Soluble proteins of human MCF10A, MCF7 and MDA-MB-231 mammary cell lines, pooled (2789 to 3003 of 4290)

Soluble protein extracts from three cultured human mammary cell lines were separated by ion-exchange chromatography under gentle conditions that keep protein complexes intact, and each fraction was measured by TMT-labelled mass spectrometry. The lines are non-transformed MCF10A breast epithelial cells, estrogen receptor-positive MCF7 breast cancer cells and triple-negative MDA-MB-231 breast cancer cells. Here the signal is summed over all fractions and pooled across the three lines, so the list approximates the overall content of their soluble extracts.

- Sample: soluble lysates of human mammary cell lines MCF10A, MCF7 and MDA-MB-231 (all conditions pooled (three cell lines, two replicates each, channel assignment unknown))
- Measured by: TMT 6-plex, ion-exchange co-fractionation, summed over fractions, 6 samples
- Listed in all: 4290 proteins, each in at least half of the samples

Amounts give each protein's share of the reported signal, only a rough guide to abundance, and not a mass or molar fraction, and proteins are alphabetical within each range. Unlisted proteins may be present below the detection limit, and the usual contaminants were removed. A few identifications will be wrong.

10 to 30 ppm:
AARS2 (Alanine--tRNA ligase, mitochondrial) [Q5JTZ9]; ACP2 (Lysosomal acid phosphatase) [P11117]; ACSF3 (Malonate--CoA ligase ACSF3, mitochondrial) [Q4G176]; ACSL4 (Long-chain-fatty-acid--CoA ligase 4) [O60488]; ACSS1 (Acetyl-coenzyme A synthetase 2-like, mitochondrial) [Q9NUB1]; ACSS3 (Acyl-CoA synthetase short-chain family member 3, mitochondrial) [Q9H6R3]; AGAP3 (Arf-GAP with GTPase, ANK repeat and PH domain-containing protein 3) [Q96P47]; AKR1B10/AKR1B15 (Aldo-keto reductase family 1 member B10) [O60218]; ALDH1L2 (Mitochondrial 10-formyltetrahydrofolate dehydrogenase) [Q3SY69]; ANAPC4 (Anaphase-promoting complex subunit 4) [Q9UJX5]; ANAPC7 (Anaphase-promoting complex subunit 7) [Q9UJX3]; ANKRD28 (Serine/threonine-protein phosphatase 6 regulatory ankyrin repeat subunit A) [O15084]; AP3M1 (AP-3 complex subunit mu-1) [Q9Y2T2]; APP (Amyloid-beta precursor protein) [P05067]; ARF5 (ADP-ribosylation factor 5) [P84085]; ARHGAP5 (Rho GTPase-activating protein 5) [Q13017]; ATG12 (Ubiquitin-like protein ATG12) [O94817]; ATG5 (Autophagy protein 5) [Q9H1Y0]; ATP6V0D1 (V-type proton ATPase subunit d 1) [P61421]; ATRX (Transcriptional regulator ATRX) [P46100]; ATXN3 (Ataxin-3) [P54252]; BAG1 (BAG family molecular chaperone regulator 1) [Q99933]; BAG3 (BAG family molecular chaperone regulator 3) [O95817]; BAG6 (Large proline-rich protein BAG6) [P46379]; BAZ1B (Tyrosine-protein kinase BAZ1B) [Q9UIG0]; BCAS1 (Breast carcinoma-amplified sequence 1) [O75363]; BDH2 (Dehydrogenase/reductase SDR family member 6) [Q9BUT1]; BPGM (Bisphosphoglycerate mutase) [P07738]; BRD3 (Bromodomain-containing protein 3) [Q15059].
BTAF1 (TATA-binding protein-associated factor 172) [O14981]; C11orf68 (UPF0696 protein C11orf68) [Q9H3H3]; C2orf49 (Ashwin) [Q9BVC5]; C2orf76 (UPF0538 protein C2orf76) [Q3KRA6]; CCDC9 (Coiled-coil domain-containing protein 9) [Q9Y3X0]; CCNB1 (G2/mitotic-specific cyclin-B1) [P14635]; CD46 (Membrane cofactor protein) [P15529]; CDK11B (Cyclin-dependent kinase 11B) [P21127]; CDK6 (Cyclin-dependent kinase 6) [Q00534]; CENPE (Centromere-associated protein E) [Q02224]; CHAF1A (Chromatin assembly factor 1 subunit A) [Q13111]; CHD3 (Chromodomain-helicase-DNA-binding protein 3) [Q12873]; CHLSN (Protein cholesin) [Q9BRJ6]; CLPB (Mitochondrial disaggregase) [Q9H078]; CLTCL1 (Clathrin heavy chain 2) [P53675]; COG8 (Conserved oligomeric Golgi complex subunit 8) [Q96MW5]; CPNE2 (Copine-2) [Q96FN4]; CPSF4 (Cleavage and polyadenylation specificity factor subunit 4) [O95639]; CYTH1 (Cytohesin-1) [Q15438]; DCDC2 (Doublecortin domain-containing protein 2) [Q9UHG0]; DCLK1 (Serine/threonine-protein kinase DCLK1) [O15075]; DCTN6 (Dynactin subunit 6) [O00399]; DGKA (Diacylglycerol kinase alpha) [P23743]; DNAH7 (Dynein axonemal heavy chain 7) [Q8WXX0]; DR1 (Protein Dr1) [Q01658]; DSCC1 (Sister chromatid cohesion protein DCC1) [Q9BVC3]; DYNLT3 (Dynein light chain Tctex-type 3) [P51808]; EAPP (E2F-associated phosphoprotein) [Q56P03]; ECI1 (Enoyl-CoA delta isomerase 1, mitochondrial) [P42126].
EEFSEC (Selenocysteine-specific elongation factor) [P57772]; EIPR1 (EARP and GARP complex-interacting protein 1) [Q53HC9]; ELP2 (Elongator complex protein 2) [Q6IA86]; ENY2 (Transcription and mRNA export factor ENY2) [Q9NPA8]; EXOSC5 (Exosome complex component RRP46) [Q9NQT4]; FAM136A (Protein FAM136A) [Q96C01]; FBXW2 (F-box/WD repeat-containing protein 2) [Q9UKT8]; FGGY (FGGY carbohydrate kinase domain-containing protein) [Q96C11]; FKBP7 (Peptidyl-prolyl cis-trans isomerase FKBP7) [Q9Y680]; FUT11 (GDP-fucose protein O-fucosyltransferase 4) [Q495W5]; GCFC2 (Intron Large complex component GCFC2) [P16383]; GLG1 (Golgi apparatus protein 1) [Q92896]; GLRX2 (Glutaredoxin-2, mitochondrial) [Q9NS18]; GPN1 (GPN-loop GTPase 1) [Q9HCN4]; HDDC3 (Guanosine-3',5'-bis(diphosphate) 3'-pyrophosphohydrolase MESH1) [Q8N4P3]; HDHD2 (Haloacid dehalogenase-like hydrolase domain-containing protein 2) [Q9H0R4]; HIP1 (Huntingtin-interacting protein 1) [O00291]; HIRIP3 (HIRA-interacting protein 3) [Q9BW71]; HMG20A (High mobility group protein 20A) [Q9NP66]; IFI30 (Gamma-interferon-inducible lysosomal thiol reductase) [P13284]; IPO7 (Importin-7) [O95373]; ISCA1 (Iron-sulfur cluster assembly 1 homolog, mitochondrial) [Q9BUE6]; ITGB1 (Integrin beta-1) [P05556]; IVNS1ABP (Influenza virus NS1A-binding protein) [Q9Y6Y0]; JMJD6 (Bifunctional arginine demethylase and lysyl-hydroxylase JMJD6) [Q6NYC1]; KATNA1 (Katanin p60 ATPase-containing subunit A1) [O75449]; KCTD9 (BTB/POZ domain-containing protein KCTD9) [Q7L273]; KDM5C (Lysine-specific demethylase 5C) [P41229]; KIF1B (Kinesin-like protein KIF1B) [O60333].
LAMTOR2 (Ragulator complex protein LAMTOR2) [Q9Y2Q5]; LGALS3BP (Galectin-3-binding protein) [Q08380]; LIMCH1 (LIM and calponin homology domains-containing protein 1) [Q9UPQ0]; LSR (Lipolysis-stimulated lipoprotein receptor) [Q86X29]; MAP7D3 (MAP7 domain-containing protein 3) [Q8IWC1]; MAPK9 (Mitogen-activated protein kinase 9) [P45984]; MAX (Protein max) [P61244]; MB (Myoglobin) [P02144]; MB21D2 (Nucleotidyltransferase MB21D2) [Q8IYB1]; MET (Hepatocyte growth factor receptor) [P08581]; METTL5 (rRNA N(6)-adenosine-methyltransferase METTL5) [Q9NRN9]; METTL6 (tRNA N(3)-cytidine methyltransferase METTL6) [Q8TCB7]; MLKL (Mixed lineage kinase domain-like protein) [Q8NB16]; MLPH (Melanophilin) [Q9BV36]; MOB2 (MOB kinase activator 2) [Q70IA6]; MOCOS (Molybdenum cofactor sulfurase) [Q96EN8]; MPP1 (55 kDa erythrocyte membrane protein) [Q00013]; MRPS18B (Small ribosomal subunit protein mS40) [Q9Y676]; MRPS9 (Small ribosomal subunit protein uS9m) [P82933]; MRTO4 (mRNA turnover protein 4 homolog) [Q9UKD2]; NADSYN1 (Glutamine-dependent NAD(+) synthetase) [Q6IA69]; NAGA (Alpha-N-acetylgalactosaminidase) [P17050]; NAT1 (Arylamine N-acetyltransferase 1) [P18440]; NCK1 (SH2/SH3 adapter protein NCK1) [P16333]; NCOR1 (Nuclear receptor corepressor 1) [O75376]; NDUFAF5 (Arginine-hydroxylase NDUFAF5, mitochondrial) [Q5TEU4]; NFKB2 (Nuclear factor NF-kappa-B p100 subunit) [Q00653]; NIPSNAP2 (Protein NipSnap homolog 2) [O75323]; NR2C2AP (Nuclear receptor 2C2-associated protein) [Q86WQ0].
NUB1 (NEDD8 ultimate buster 1) [Q9Y5A7]; NUDT14 (Uridine diphosphate glucose pyrophosphatase NUDT14) [O95848]; NUP133 (Nuclear pore complex protein Nup133) [Q8WUM0]; NUP188 (Nucleoporin NUP188) [Q5SRE5]; NUSAP1 (Nucleolar and spindle-associated protein 1) [Q9BXS6]; OGFOD2 (2-oxoglutarate and iron-dependent oxygenase domain-containing protein 2) [Q6N063]; OSBPL9 (Oxysterol-binding protein-related protein 9) [Q96SU4]; OTULIN (Ubiquitin thioesterase otulin) [Q96BN8]; PDE6D (Retinal rod rhodopsin-sensitive cGMP 3',5'-cyclic phosphodiesterase subunit delta) [O43924]; PFDN5 (Prefoldin subunit 5) [Q99471]; PHF23 (PHD finger protein 23) [Q9BUL5]; PHLDA1 (Pleckstrin homology-like domain family A member 1) [Q8WV24]; PITHD1 (PITH domain-containing protein 1) [Q9GZP4]; PKN1 (Serine/threonine-protein kinase N1) [Q16512]; PLCB4 (1-phosphatidylinositol 4,5-bisphosphate phosphodiesterase beta-4) [Q15147]; PLEKHA1 (Pleckstrin homology domain-containing family A member 1) [Q9HB21]; PLEKHA6 (Pleckstrin homology domain-containing family A member 6) [Q9Y2H5]; PNO1 (RNA-binding protein PNO1) [Q9NRX1]; POR (NADPH--cytochrome P450 reductase) [P16435]; POTEE (POTE ankyrin domain family member E) [Q6S8J3]; PPIL3 (Peptidyl-prolyl cis-trans isomerase-like 3) [Q9H2H8]; PPM1E (Protein phosphatase 1E) [Q8WY54]; PPP1R37 (Protein phosphatase 1 regulatory subunit 37) [O75864]; PRKAA1 (5'-AMP-activated protein kinase catalytic subunit alpha-1) [Q13131]; PRKAB1 (5'-AMP-activated protein kinase subunit beta-1) [Q9Y478]; PRKCE (Protein kinase C epsilon type) [Q02156]; PRKRIP1 (PRKR-interacting protein 1) [Q9H875]; PRUNE1 (Exopolyphosphatase PRUNE1) [Q86TP1]; PTAR1 (Protein prenyltransferase alpha subunit repeat-containing protein 1) [Q7Z6K3].
PTCD3 (Small ribosomal subunit protein mS39) [Q96EY7]; PTPN2 (Tyrosine-protein phosphatase non-receptor type 2) [P17706]; PUS10 (tRNA pseudouridine synthase Pus10) [Q3MIT2]; PWWP2A (PWWP domain-containing protein 2A) [Q96N64]; RAB3D (Ras-related protein Rab-3D) [O95716]; RAB8A (Ras-related protein Rab-8A) [P61006]; RAD1 (Cell cycle checkpoint protein RAD1) [O60671]; RAD18 (E3 ubiquitin-protein ligase RAD18) [Q9NS91]; RAD21 (Double-strand-break repair protein rad21 homolog) [O60216]; RALA (Ras-related protein Ral-A) [P11233]; REL (Proto-oncogene c-Rel) [Q04864]; RIMOC1 (RAB7A-interacting MON1-CCZ1 complex subunit 1) [A6NDU8]; RING1 (E3 ubiquitin-protein ligase RING1) [Q06587]; RNF14 (E3 ubiquitin-protein ligase RNF14) [Q9UBS8]; RNF214 (RING finger protein 214) [Q8ND24]; RPL37 (Large ribosomal subunit protein eL37) [P61927]; RPLP2 (Large ribosomal subunit protein P2) [P05387]; RSRC1 (Serine/Arginine-related protein 53) [Q96IZ7]; RTN1 (Reticulon-1) [Q16799]; SEPTIN5 (Septin-5) [Q99719]; SF3B6 (Splicing factor 3B subunit 6) [Q9Y3B4]; SHC1 (SHC-transforming protein 1) [P29353]; SIRT1 (NAD-dependent protein deacetylase sirtuin-1) [Q96EB6]; SMAD2 (Mothers against decapentaplegic homolog 2) [Q15796]; SMAD5 (Mothers against decapentaplegic homolog 5) [Q99717]; SMARCD2/SMARCD3 (SWI/SNF-related matrix-associated actin-dependent regulator of chromatin subfamily D member 2) [Q92925]; SPAST (Spastin) [Q9UBP0]; SRA1 (Steroid receptor RNA activator 1) [Q9HD15]; SRP19 (Signal recognition particle 19 kDa protein) [P09132].
SRSF10/SRSF12 (Serine/arginine-rich splicing factor 10) [O75494]; STRN4 (Striatin-4) [Q9NRL3]; STXBP5 (Syntaxin-binding protein 5) [Q5T5C0]; SYNJ1 (Synaptojanin-1) [O43426]; TAF7 (Transcription initiation factor TFIID subunit 7) [Q15545]; TAX1BP3 (Tax1-binding protein 3) [O14907]; TBC1D10B (TBC1 domain family member 10B) [Q4KMP7]; TFCP2 (Alpha-globin transcription factor CP2) [Q12800]; TIMELESS (Protein timeless homolog) [Q9UNS1]; TIMP2 (Metalloproteinase inhibitor 2) [P16035]; TP53BP1 (TP53-binding protein 1) [Q12888]; TPPP3 (Tubulin polymerization-promoting protein family member 3) [Q9BW30]; TRAPPC2L (Trafficking protein particle complex subunit 2-like protein) [Q9UL33]; TRIM24 (Transcription intermediary factor 1-alpha) [O15164]; TRIM5 (Tripartite motif-containing protein 5) [Q9C035]; TRMT10A (tRNA methyltransferase 10 homolog A) [Q8TBZ6]; TRPS1 (Zinc finger transcription factor Trps1) [Q9UHF7]; TSEN34 (tRNA-splicing endonuclease subunit Sen34) [Q9BSV6]; TTC39C (Tetratricopeptide repeat protein 39C) [Q8N584]; TUBA4A (Tubulin alpha-4A chain) [P68366]; TXN2 (Thioredoxin, mitochondrial) [Q99757]; TYMP (Thymidine phosphorylase) [P19971]; UBQLN2 (Ubiquilin-2) [Q9UHD9]; USP32 (Ubiquitin carboxyl-terminal hydrolase 32) [Q8NFA0]; USP4 (Ubiquitin carboxyl-terminal hydrolase 4) [Q13107]; VAMP7 (Vesicle-associated membrane protein 7) [P51809]; VAPB (Vesicle-associated membrane protein-associated protein B/C) [O95292]; VAV2 (Guanine nucleotide exchange factor VAV2) [P52735]; VCPKMT (Protein N-lysine methyltransferase METTL21D) [Q9H867].
VPS33B (Vacuolar protein sorting-associated protein 33B) [Q9H267]; VPS72 (Vacuolar protein sorting-associated protein 72 homolog) [Q15906]; WAPL (Wings apart-like protein homolog) [Q7Z5K2]; WDR26 (WD repeat-containing protein 26) [Q9H7D7]; WDR55 (WD repeat-containing protein 55) [Q9H6Y2]; WDR82 (WD repeat-containing protein 82) [Q6UXN9]; XYLB (Xylulose kinase) [O75191]; YRDC (Threonylcarbamoyl-AMP synthase) [Q86U90]; ZFAND5 (AN1-type zinc finger protein 5) [O76080]; ZFYVE16 (Zinc finger FYVE domain-containing protein 16) [Q7Z3T8]; ZNFX1 (NFX1-type zinc finger-containing protein 1) [Q9P2E3]; ZW10 (Centromere/kinetochore protein zw10 homolog) [O43264].